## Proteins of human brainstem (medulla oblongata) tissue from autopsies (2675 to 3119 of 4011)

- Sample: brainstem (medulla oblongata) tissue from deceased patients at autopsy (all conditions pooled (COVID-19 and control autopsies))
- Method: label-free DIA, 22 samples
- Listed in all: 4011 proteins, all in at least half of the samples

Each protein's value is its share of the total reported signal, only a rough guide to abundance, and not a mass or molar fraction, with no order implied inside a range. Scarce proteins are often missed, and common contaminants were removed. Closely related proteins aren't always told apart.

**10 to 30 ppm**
ABCA8; ABCF3; ACSL4; AGO1; AGPAT4; AK5; ANKMY2; ANO10; API5; APIP; APLP1; ARMC8.
ARMCX3; ASNS; ATCAY; B4GAT1; BCL2L2; BCR; BRCC3; BTN3A3; C1orf198; C2CD2L; CALCOCO1; CC2D1A.
CCDC88A; CCDC91; CCNY; CDK5RAP3; CETN2; CHID1; CHP1; CLCC1; CLSTN1; CNNM2; COPE; COPZ1.
CPM; CPSF7; CSNK1D/CSNK1E; CSRP2; CTSH; CYTH1; DDX5; DHX30; DMAC2L; DMD; DNAJB11; DOCK10.
DOCK9; DPP10; DRG1; DUT; EFR3B; EIF2A; EIF2B3; EIF2B4; EMC7; EML4; EPN2; EPS15.
ERC1; EXOC8; FAF1; FCGR1A; GAK; GATD1; GDE1; GNG3; GPC1; GPR89A/GPR89B; GRK2; GSTM5.
HDAC6; HNRNPUL1; HTT; IGSF21; INPP5A; ISCA1; ISCU; ITGA5; ITM2B; ITSN1; KIF3A; KLK6.
LAMTOR3; LGALS9; LMCD1; LRPAP1; LRRC4B; LSM12; LXN; MACROD1; MACROD2; MAGED2; MAP4K4; MAP6D1.
MNDA; MPDU1; MRPL1; MRPS22; MTIF2; MTMR1; MYO1F/MYO1E; MYOF; NCK2; NEK7; NEO1; NISCH.
NLGN2; NLRX1; NOP58; NUBP1; NUMA1; PABPC4; PACS2; PALLD; PECAM1; PFAS; PFDN5; PGGT1B.
PHLDA3; PIK3R1; PIP5K1A; PITRM1; PLXNA3/PLXNA4/PLXNA1; POLR2E; PPIP5K2; PPM1G; PSEN1; PSPC1; PTP4A2/PTP4A1; PYCR3.
RAB34; RABGEF1; RABL3; RANBP3; RBBP4; RECQL; RMND1; RNF123; RNF170; RPL37A; RPS10; RPS6KA3/RPS6KA2/RPS6KA1.
RPTOR; RRBP1; RTRAF; S100A16; SACS; SDC4; SEC11A; SERPINC1; SERPINI1; SESTD1; SGSH; SGSM1.
SH3KBP1; SLC27A6; SLC7A8; SLC9A1; SLK; SMU1; SNF8; SORBS1; SPAG9; SPARC; SPATA20; SPOCK2.
SPTLC1; SRP54; SRP9; STAM; STS; SUPV3L1; SURF1; SV2C; TACO1; TAP1; TIMM13; TMEM192.
TMEM70; TMEM9B; TP53I3; TSC2; TTC7B; TYMP; UBE3C; UBLCP1; UFSP2; UNG; UQCRH; USP47.
USP8; VBP1; VKORC1L1; VPS28; VPS33A; VPS33B; VPS35L; VPS36; VWA8; WDFY3; WDR47; YARS2.

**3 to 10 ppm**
AACS; ABCC4; ABCF2; ABHD6; ACBD3; ACBD7; ADCY8; ADRM1; ADSS1; AFDN.
AGFG1; AGFG2; AIMP2; ALDH16A1; ANTXR1; AP1S2; APBB1; ARFGEF2; ARHGAP12; ARHGAP26.
ARHGAP35; ARHGEF2; ARHGEF7; ATG2B; ATG9A; ATOX1; ATP2C1; ATP8A2; AVL9; BCAP29.
BCAR1; BCKDK; BCLAF1; BRAF; BZW2; C2CD5; C2orf88; C6orf136; C8orf82; CAVIN2.
CC2D1B; CCDC47; CCDC93; CCZ1B/CCZ1; CDC42BPB; CHCHD6; CLIP3; CNTNAP4; COPG2; COQ5.
CORO2A; CSNK2A2; CYB5R2; CYBC1; DDHD2; DEGS1; DHCR24; DKC1; DNAJC7; DOCK7.
DPP9; DPY19L1; DUSP14; ECPAS; EDF1; EIF3G; EIF3H; EIF3M; ELP1; ELP2.
ELP3; EMC4; ENPP2; EPS8; ERI3; ERLEC1; EVL; EXOC1; FA2H; FAAH.
FAM120A; FAM120B; FAM171A1; FAM177A1; FAM210A; FBXL18; FBXO7; FLAD1; FMNL1/FMNL2; FRMD5.
FUCA1; FUNDC1; FXR1; FYN; GAB1; GFPT1; GMPS; GPX3; GYG2; HACD2.
HARS2; HECTD3; HMGN1; HNRNPF; HOOK3; HSPB6; IDE; IMPACT; IRGQ; ITGA3.
ITGAM; ITGB5; ITIH2; ITM2C; ITPR1; JPT2; KAZN; KIFAP3; LACTB; LETMD1.
LUZP1; METAP2; MPDZ; MRPS28; MRPS34; MSI2; MSRA; MTX3; MVB12B; NACAD.
NBAS; NBEA; NDUFAF1; NECAB2; NHERF2; NRBP1; NRXN3; NT5DC3; NTRK3; NUDT16L1.
NUDT18; OPA3; PALM2AKAP2; PANK2; PCDH9; PCK2; PDK2; PDLIM1; PDP1; PDPK1/PDPK2P.
PEX11B; PHAF1; PHKA1; PI16; PIP4P2; PIPOX; PITPNM1; PLA2G6; PLCB4; PLGRKT.
PLIN4; PLXNA4; PMPCA; POLDIP2; PPFIA3; PPIL3; PPM1E; PRELP; PRKAR1B; PRKG1.
PRKRA; PRPF6; PRPF8; PSD2; PTPMT1; PTS; PUF60; RABEP1; RABGAP1; RASA4.
RBP7; RELA; RELL1; RGS6; RNF7; RPLP2; RPS29; RPS6KA2; S100A9; SAE1.
SBF2; SCN1B; SCYL1; SEC61B; SEH1L; SERPINE2; SGCD; SGIP1; SHMT1; SHOC2.
SLC15A2; SLC18B1; SLC4A8/SLC4A10; SLC7A14; SMC3; SMPD1; SMYD5; SORBS3; SORCS2; SPTLC2.
SRP72; SRPK2; STARD7; STRIP1; STRN; STRN3; STXBP5L; TBCE; TBXAS1; TCEAL3.
TDRKH; TIMM29; TIMM50; TM9SF2; TMED5; TMX2; TRA2A; TRAPPC11; TRIM25; TRMT10C.
TSG101; TXNDC5; U2AF2; UBE3A; UMPS; UROD; USP15; VWF; ZDHHC14; ZFYVE19.
ZYX.